mev-1 – Succinate dehydrogenase cytochrome b560 subunit, mitochondrial, Caenorhabditis elegans

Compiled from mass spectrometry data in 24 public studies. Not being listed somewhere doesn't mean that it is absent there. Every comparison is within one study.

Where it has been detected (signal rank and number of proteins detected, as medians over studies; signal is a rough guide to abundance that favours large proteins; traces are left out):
* dauer larva: no. 210 of 3100 (1 study)
* larva: no. 280 of 3300 (1 study)
* whole body: no. 990 of 5200 (6 studies, 410 to 2000)
* whole organism: no. 1300 of 4100 (6 studies, 770 to 1500)
* gonad: no. 1000 of 2500 (1 study)
* intestine: no. 960 of 2100 (1 study)
* whole animal: no. 1100 of 2800 (2 studies, 120 to 2100)
* L4 larva: no. 1300 of 3800 (2 studies, 630 to 2000)
* gravid adult: no. 1300 of 3400 (1 study)
* adult worm: no. 1100 of 2100 (1 study)
* young adult: no. 3200 of 5200 (2 studies, 3100 to 3300)

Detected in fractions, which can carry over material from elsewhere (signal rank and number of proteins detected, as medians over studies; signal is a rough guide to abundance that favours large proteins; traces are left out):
* L4 larva, mitochondria: no. 930 of 5900 (1 study)
* whole animal, polysomes: no. 860 of 2900 (1 study)
* whole animal, insoluble fraction: no. 1100 of 3900 (1 study)

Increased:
* whole adult C. elegans worms | day 15 vs day 1 of adulthood, wild type | 1.8× (n=4)
* whole adult Caenorhabditis elegans worms at day 2 | ptl-1(ok621) knockout vs wild type | 2.1× (n=3)

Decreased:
* whole L1 larvae of Caenorhabditis elegans lin-52(n771) mutants | UV-B (60 mJ/cm2, 6 h) vs mock treatment | 2× (n=5)
* insoluble protein aggregates from Caenorhabditis elegans | day 6 vs day 0, wild type | 1.8× (n=3)
* soluble fraction of lysate from non-synchronized hsp-17 deletion Caenorhabditis elegans heated at 37 °C | added Sip1 vs no added chaperone | 1.9× (n=4)
* whole adult C. elegans worms | daf-2(e1370) vs wild type, both at day 15 of adulthood | 2.3× (n=4)

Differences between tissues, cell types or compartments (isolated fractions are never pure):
* Caenorhabditis elegans | gonad vs intestine, tissue pooled from five worms | 1.6× lower (n=4)